**Sus scrofa Exostosin glycosyltransferase 1 (EXT1) [F1S274]**

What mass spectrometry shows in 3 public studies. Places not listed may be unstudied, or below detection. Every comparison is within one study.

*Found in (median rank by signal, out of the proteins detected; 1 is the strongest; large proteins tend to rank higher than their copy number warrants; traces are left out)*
  blood plasma: rank 620 of 1000 (1 study)
  granulosa cells: rank 1300 of 3100 (1 study)
  anterior pituitary cells: rank 3700 of 6400 (1 study)